infB (Translation initiation factor IF-2) in Helicobacter pylori [Q9ZM46]

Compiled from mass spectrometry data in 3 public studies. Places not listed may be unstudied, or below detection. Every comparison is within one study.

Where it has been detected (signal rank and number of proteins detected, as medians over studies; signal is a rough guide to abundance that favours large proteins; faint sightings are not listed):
  cultured cells | no. 350 of 1100 (3 studies, 160 to 790)

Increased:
  trypsin shaving vs no trypsin, 10 min, unfixed cells, in shaving supernatant of live Helicobacter pylori strain J99 cells: 16-fold (n=4)
  trypsin shaving vs no trypsin, 20 min, unfixed cells, in shaving supernatant of live Helicobacter pylori strain J99 cells: 10-fold (n=4)
  trypsin shaving vs no trypsin, 30 min, unfixed cells, in shaving supernatant of live Helicobacter pylori strain J99 cells: 12-fold (n=4)
  trypsin shaving vs no trypsin, 10 min, PFA-fixed cells, in shaving supernatant of live Helicobacter pylori strain J99 cells: 3.5-fold (n=4)
  trypsin shaving vs no trypsin, 30 min, PFA-fixed cells, in shaving supernatant of live Helicobacter pylori strain J99 cells: 3.5-fold (n=4)